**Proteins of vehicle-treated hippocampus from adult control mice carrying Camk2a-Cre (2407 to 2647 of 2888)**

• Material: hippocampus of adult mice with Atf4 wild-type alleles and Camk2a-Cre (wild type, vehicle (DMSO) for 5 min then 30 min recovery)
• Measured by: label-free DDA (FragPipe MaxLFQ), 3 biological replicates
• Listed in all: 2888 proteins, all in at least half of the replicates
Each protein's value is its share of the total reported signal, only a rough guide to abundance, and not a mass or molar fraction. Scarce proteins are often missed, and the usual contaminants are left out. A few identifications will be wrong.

Large ribosomal subunit protein eL27 (Rpl27): 25 ppm; Vacuolar protein-sorting-associated protein 25 (Vps25): 25 ppm; cAMP and cAMP-inhibited cGMP 3',5'-cyclic phosphodiesterase 10A (Pde10a): 25 ppm; Ubiquitin-like modifier-activating enzyme 5 (Uba5): 25 ppm; Ral GTPase-activating protein subunit alpha-1 (Ralgapa1): 25 ppm; FAST kinase domain-containing protein 4 (Tbrg4): 25 ppm; Melanoma inhibitory activity protein 2 (Mia2): 25 ppm, found in 2 of 3; Vacuolar protein sorting-associated protein 33A (Vps33a): 25 ppm; MAP7 domain-containing protein 1 (Map7d1): 25 ppm; Glycylpeptide N-tetradecanoyltransferase 2 (Nmt2): 25 ppm; Protein zer-1 homolog (Zer1): 25 ppm; LysM and putative peptidoglycan-binding domain-containing protein 2 (Lysmd2): 24 ppm; Katanin p80 WD40 repeat-containing subunit B1 (Katnb1): 24 ppm; Armadillo repeat-containing protein 8 (Armc8): 24 ppm; Nucleolysin TIAR (Tial1): 24 ppm; Guanine nucleotide-binding protein subunit beta-4 (Gnb4): 24 ppm; GDP-D-glucose phosphorylase 1 (Gdpgp1): 24 ppm; Transgelin-2 (Tagln2): 24 ppm; Serine/arginine-rich splicing factor 7 (Srsf7): 24 ppm; Vacuolar protein sorting-associated protein 18 homolog (Vps18): 24 ppm; Cytohesin-1 (Cyth1): 24 ppm, found in 2 of 3; Ras-related protein Rab-2B (Rab2b): 24 ppm; E3 ubiquitin-protein ligase MARCHF5 (Marchf5): 24 ppm; Cytochrome c oxidase subunit 7A2-like, mitochondrial (Cox7a2l): 24 ppm; 1-phosphatidylinositol 4,5-bisphosphate phosphodiesterase gamma-1 (Plcg1): 24 ppm; NMDA receptor synaptonuclear signaling and neuronal migration factor (Nsmf): 24 ppm; Casein kinase I isoform gamma-1 (Csnk1g1): 24 ppm.
PAT complex subunit CCDC47 (Ccdc47): 24 ppm; Syntenin-1 (Sdcbp): 24 ppm; Synaptotagmin-3 (Syt3): 24 ppm; Methylosome protein WDR77 (Wdr77): 24 ppm; N-chimaerin (Chn1): 24 ppm; SPRY domain-containing protein 7 (Spryd7): 24 ppm; Serine/threonine-protein phosphatase 6 regulatory ankyrin repeat subunit A (Ankrd28): 24 ppm; [F-actin]-monooxygenase MICAL3 (Mical3): 24 ppm; Arpin (Arpin): 24 ppm; Ras-specific guanine nucleotide-releasing factor 1 (Rasgrf1): 24 ppm; Importin-11 (Ipo11): 24 ppm; 5'-AMP-activated protein kinase catalytic subunit alpha-2 (Prkaa2): 24 ppm; Teneurin-2 (Tenm2): 24 ppm; Inositol polyphosphate-5-phosphatase A (Inpp5a): 24 ppm; Plexin-B2 (Plxnb2): 24 ppm; Gap junction gamma-3 protein (Gjc3): 23 ppm; Charged multivesicular body protein 7 (Chmp7): 23 ppm; Iron-sulfur cluster assembly enzyme ISCU (Iscu): 23 ppm; T-complex protein 11-like protein 1 (Tcp11l1): 23 ppm; E3 ubiquitin-protein ligase HACE1 (Hace1): 23 ppm; Mesencephalic astrocyte-derived neurotrophic factor (Manf): 23 ppm; 2-oxoisovalerate dehydrogenase subunit alpha, mitochondrial (Bckdha): 23 ppm; Protein farnesyltransferase/geranylgeranyltransferase type-1 subunit alpha (Fnta): 23 ppm; Amyloid-beta A4 precursor protein-binding family A member 1 (Apba1): 23 ppm; Charged multivesicular body protein 1a (Chmp1a): 23 ppm, found in 2 of 3; Nucleolar protein 3 (Nol3): 23 ppm; Complement C1q subcomponent subunit A (C1qa): 23 ppm.
Retinaldehyde-binding protein 1 (Rlbp1): 23 ppm; Peptidyl-prolyl cis-trans isomerase FKBP1B (Fkbp1b): 23 ppm; Ras GTPase-activating protein-binding protein 2 (G3bp2): 23 ppm; Ubiquitin-like modifier-activating enzyme 6 (Uba6): 23 ppm; RNA 3'-terminal phosphate cyclase (RtcA): 23 ppm; NmrA-like family domain-containing protein 1 (Nmral1): 23 ppm, found in 2 of 3; Hematopoietic progenitor cell antigen CD34 (Cd34): 23 ppm; Integral membrane protein 2B (Itm2b): 23 ppm; Adhesion G protein-coupled receptor B2 (Adgrb2): 23 ppm; LETM1 domain-containing protein 1 (Letmd1): 23 ppm; Vigilin (Hdlbp): 23 ppm; Apical junction component 1 homolog (Ajm1): 23 ppm; Ubiquitin conjugation factor E4 A (Ube4a): 23 ppm; Tubulin-specific chaperone D (Tbcd): 23 ppm; Histone deacetylase 11 (Hdac11): 22 ppm; Protein XRP2 (Rp2): 22 ppm; UBX domain-containing protein 4 (Ubxn4): 22 ppm; Importin subunit alpha-7 (Kpna6): 22 ppm; Carbonic anhydrase 4 (Ca4): 22 ppm; Transport and Golgi organization 2 homolog (Tango2): 22 ppm; Ephrin type-B receptor 2 (Ephb2): 22 ppm; Large ribosomal subunit protein bL19m (Mrpl19): 22 ppm; Heterogeneous nuclear ribonucleoprotein D-like (Hnrnpdl): 22 ppm; Zinc finger FYVE domain-containing protein 1 (Zfyve1): 22 ppm; Acyl-CoA:lysophosphatidylglycerol acyltransferase 1 (Lpgat1): 22 ppm; 3-oxoacyl-[acyl-carrier-protein] synthase, mitochondrial (Oxsm): 22 ppm; Tudor and KH domain-containing protein (Tdrkh): 22 ppm.
Damage-control phosphatase ARMT1 (Armt1): 22 ppm; DnaJ homolog subfamily B member 4 (Dnajb4): 22 ppm; Dolichyl-diphosphooligosaccharide--protein glycosyltransferase subunit STT3A (Stt3a): 22 ppm; Lys-63-specific deubiquitinase BRCC36 (Brcc3): 22 ppm; Splicing factor 3B subunit 3 (Sf3b3): 22 ppm; Transmembrane and coiled-coil domains protein 2 (Tmcc2): 22 ppm; Serine/threonine-protein kinase A-Raf (Araf): 22 ppm; Calmin (Clmn): 22 ppm, found in 2 of 3; Disks large-associated protein 1 (Dlgap1): 22 ppm; Rho GTPase-activating protein 26 (Arhgap26): 22 ppm; UDP-N-acetylhexosamine pyrophosphorylase-like protein 1 (Uap1l1): 22 ppm; Rab11 family-interacting protein 5 (Rab11fip5): 22 ppm; Phosphatidylinositol transfer protein beta isoform (Pitpnb): 22 ppm; Geranylgeranyl transferase type-2 subunit beta (Rabggtb): 21 ppm; Small ribosomal subunit protein eS17 (Rps17): 21 ppm; Serine--tRNA ligase, mitochondrial (Sars2): 21 ppm; Calmodulin-regulated spectrin-associated protein 3 (Camsap3): 21 ppm; Outer mitochondrial transmembrane helix translocase (Atad1): 21 ppm; Peroxisomal membrane protein 11B (Pex11b): 21 ppm; Myotubularin-related protein 9 (Mtmr9): 21 ppm; Neural cell adhesion molecule L1-like protein (Chl1): 21 ppm; Emerin (Emd): 21 ppm; Enhancer of mRNA-decapping protein 4 (Edc4): 21 ppm; Transcription elongation factor A protein-like 5 (Tceal5): 21 ppm; Peroxisomal carnitine O-octanoyltransferase (Crot): 21 ppm; N-alpha-acetyltransferase 15, NatA auxiliary subunit (Naa15): 21 ppm; Thioredoxin domain-containing protein 12 (Txndc12): 21 ppm.
Small ribosomal subunit protein mS29 (Dap3): 21 ppm; Protein deacetylase HDAC6 (Hdac6): 21 ppm; Aggrecan core protein (Acan): 21 ppm; Glutamine--tRNA ligase (Qars1): 21 ppm; Protein sel-1 homolog 1 (Sel1l): 21 ppm; Mitotic checkpoint protein BUB3 (Bub3): 21 ppm; Syntaxin-binding protein 3 (Stxbp3): 21 ppm; Amyloid beta precursor like protein 1 (Aplp1): 21 ppm; Serine/threonine-protein kinase 26 (Stk26): 21 ppm; Copper transport protein ATOX1 (Atox1): 21 ppm; Adhesion G protein-coupled receptor B1 (Adgrb1): 21 ppm; ADP-ribose pyrophosphatase, mitochondrial (Nudt9): 21 ppm, found in 2 of 3; Breakpoint cluster region protein (Bcr): 21 ppm; Leucine-rich repeat protein SHOC-2 (Shoc2): 21 ppm; Traf2 and NCK-interacting protein kinase (Tnik): 21 ppm; Rho GTPase-activating protein 5 (Arhgap5): 21 ppm; Cystathionine beta-synthase (Cbs): 21 ppm; DnaJ homolog subfamily C member 11 (Dnajc11): 21 ppm; GTPase-activating protein and VPS9 domain-containing protein 1 (Gapvd1): 21 ppm; Amyloid beta precursor like protein 2 (Aplp2): 21 ppm; Peptidyl-prolyl cis-trans isomerase FKBP8 (Fkbp8): 21 ppm; Dystrophin (Dmd): 20 ppm, found in 2 of 3; Mannose-1-phosphate guanylyltransferase regulatory subunit alpha (Gmppa): 20 ppm; Calcium-independent phospholipase A2-gamma (Pnpla8): 20 ppm; WD repeat-containing protein 48 (Wdr48): 20 ppm; Calumenin (Calu): 20 ppm; Formin-2 (Fmn2): 20 ppm.
ER membrane protein complex subunit 8 (Emc8): 20 ppm; Heterogeneous nuclear ribonucleoprotein L-like (Hnrnpll): 20 ppm; Receptor-type tyrosine-protein phosphatase-like N (Ptprn): 20 ppm; Ras-related protein Rab-30 (Rab30): 20 ppm; Transgelin (Tagln): 20 ppm; Protein THEM6 (Them6): 20 ppm, found in 2 of 3; Acetoacetyl-CoA synthetase (Aacs): 20 ppm; Carboxymethylenebutenolidase homolog (Cmbl): 20 ppm; NLR family member X1 (Nlrx1): 20 ppm; Oxysterol-binding protein-related protein 10 (Osbpl10): 20 ppm; Trafficking protein particle complex subunit 1 (Trappc1): 20 ppm; Ubiquitin-like protein 4A (Ubl4a): 20 ppm; ADP-ribosyl cyclase/cyclic ADP-ribose hydrolase 1 (Cd38): 20 ppm; E3 ubiquitin-protein ligase RBX1 (Rbx1): 20 ppm; Transmembrane protein 43 (Tmem43): 20 ppm; Translocation protein SEC62 (Sec62): 20 ppm; Rho GTPase-activating protein 21 (Arhgap21): 20 ppm; Peroxisomal membrane protein PEX14 (Pex14): 20 ppm; Protein TANC2 (Tanc2): 20 ppm; U1 small nuclear ribonucleoprotein 70 kDa (Snrnp70): 20 ppm; BTB/POZ domain-containing protein 17 (Btbd17): 20 ppm; Regulator of G-protein signaling 6 (Rgs6): 20 ppm; Transmembrane protein 163 (Tmem163): 20 ppm; Glucosamine-6-phosphate deaminase 1 (Gnpda1): 20 ppm; Uncharacterized protein KIAA0930 homolog (Q3UE31): 20 ppm; Threonine--tRNA ligase 2, cytoplasmic (Tars3): 20 ppm; Sarcolemmal membrane-associated protein (Slmap): 19 ppm.
Interleukin enhancer-binding factor 3 (Ilf3): 19 ppm; DCC-interacting protein 13-beta (Appl2): 19 ppm; Elongator complex protein 1 (Elp1): 19 ppm; E3 ubiquitin-protein ligase HECTD3 (Hectd3): 19 ppm; Ribose-phosphate pyrophosphokinase 2 (Prps2): 19 ppm; Neurexin-2 (Nrxn2): 19 ppm; Tether containing UBX domain for GLUT4 (Aspscr1): 19 ppm; RAB7A-interacting MON1-CCZ1 complex subunit 1 (Rimoc1): 19 ppm; Membrane-associated guanylate kinase, WW and PDZ domain-containing protein 2 (Magi2): 19 ppm; MICOS complex subunit Mic27 (Apool): 19 ppm; Spermatogenesis-defective protein 39 homolog (Vipas39): 19 ppm; Tryptophan 5-hydroxylase 2 (Tph2): 19 ppm; General transcription factor II-I (Gtf2i): 19 ppm; Endoplasmic reticulum lectin 1 (Erlec1): 19 ppm; Histone-binding protein RBBP7 (Rbbp7): 19 ppm; Serine/threonine-protein phosphatase 6 regulatory subunit 1 (Ppp6r1): 19 ppm; Adhesion G protein-coupled receptor L3 (Adgrl3): 18 ppm, found in 2 of 3; Thymosin beta-4 (Tmsb4x): 18 ppm; Signal-induced proliferation-associated 1-like protein 3 (Sipa1l3): 18 ppm; Echinoderm microtubule-associated protein-like 2 (Eml2): 18 ppm, found in 2 of 3; Ubiquitin carboxyl-terminal hydrolase isozyme L5 (Uchl5): 18 ppm; Metabotropic glutamate receptor 1 (Grm1): 18 ppm; Translation initiation factor eIF2B subunit epsilon (Eif2b5): 18 ppm; Cadherin-10 (Cdh10): 18 ppm; BolA-like protein 2 (Bola2): 18 ppm, found in 2 of 3; Protein zyg-11 homolog B (Zyg11b): 18 ppm; Complex III assembly factor LYRM7 (Lyrm7): 18 ppm.
Protein SEC13 homolog (Sec13): 18 ppm; Protein Shroom2 (Shroom2): 18 ppm; Palmitoyl-protein thioesterase ABHD10, mitochondrial (Abhd10): 18 ppm; Coiled-coil and C2 domain-containing protein 1A (Cc2d1a): 18 ppm; Constitutive coactivator of PPAR-gamma-like protein 1 (FAM120A): 18 ppm; Protein phosphatase 1 regulatory subunit 1B (Ppp1r1b): 18 ppm, found in 2 of 3; ADP-ribosylation factor 1 (Arf1): 18 ppm; Protein C10 (Grcc10): 18 ppm; Vacuolar protein sorting-associated protein 4A (Vps4a): 18 ppm; G protein-activated inward rectifier potassium channel 1 (Kcnj3): 18 ppm; Small ribosomal subunit protein mS22 (Mrps22): 18 ppm; Stromal interaction molecule 2 (Stim2): 18 ppm; Dolichol-phosphate mannosyltransferase subunit 1 (Dpm1): 18 ppm; Myosin-14 (Myh14): 18 ppm; Leucine-rich repeat LGI family member 3 (Lgi3): 18 ppm; Echinoderm microtubule-associated protein-like 4 (Eml4): 18 ppm; Ubiquitin carboxyl-terminal hydrolase CYLD (Cyld): 18 ppm; Cullin-4A (Cul4a): 18 ppm; Serine/threonine-protein kinase 38-like (Stk38l): 18 ppm; Adenylate cyclase type 1 (Adcy1): 18 ppm; VPS35 endosomal protein-sorting factor-like (Vps35l): 18 ppm; Peroxisomal targeting signal 1 receptor (Pex5): 18 ppm; Disabled homolog 2-interacting protein (Dab2ip): 18 ppm; Ribosyldihydronicotinamide dehydrogenase [quinone] (Nqo2): 18 ppm; Stathmin-3 (Stmn3): 17 ppm; Solute carrier family 12 member 9 (Slc12a9): 17 ppm; BRISC complex subunit Abraxas 2 (Abraxas2): 17 ppm.
CAAX prenyl protease 1 homolog (Zmpste24): 17 ppm; Vacuolar protein sorting-associated protein 11 homolog (Vps11): 17 ppm; Centrosomal protein of 170 kDa protein B (Cep170b): 17 ppm; Tetratricopeptide repeat protein 9B (Ttc9b): 17 ppm; Magnesium transporter MRS2 homolog, mitochondrial (Mrs2): 17 ppm; Cell surface glycoprotein MUC18 (Mcam): 17 ppm; ATP-dependent RNA helicase SUPV3L1, mitochondrial (Supv3l1): 17 ppm; Voltage-gated potassium channel KCNC1 (Kcnc1): 17 ppm; Trafficking protein particle complex subunit 2-like protein (Trappc2l): 17 ppm; UV excision repair protein RAD23 homolog A (Rad23a): 17 ppm; Teneurin-4 (Tenm4): 17 ppm; Epidermal growth factor receptor substrate 15 (Eps15): 17 ppm; Alpha-parvin (Parva): 17 ppm; Dedicator of cytokinesis protein 10 (Dock10): 17 ppm; Phosphatidylinositol 4,5-bisphosphate 3-kinase catalytic subunit beta isoform (Pik3cb): 17 ppm; Cytoglobin (Cygb): 17 ppm; Phosphatidylinositol 3,4,5-trisphosphate-dependent Rac exchanger 1 protein (Prex1): 17 ppm; U5 small nuclear ribonucleoprotein 200 kDa helicase (Snrnp200): 17 ppm; Multifunctional protein CAD (Cad): 17 ppm; Tyrosine-protein kinase ABL2 (Abl2): 17 ppm; Coatomer subunit epsilon (Cope): 17 ppm; Unconventional myosin-Id (Myo1d): 17 ppm; Polyribonucleotide nucleotidyltransferase 1, mitochondrial (Pnpt1): 17 ppm; Rho guanine nucleotide exchange factor 12 (Arhgef12): 17 ppm; Ferritin light chain 1 (Ftl1): 17 ppm, found in 2 of 3.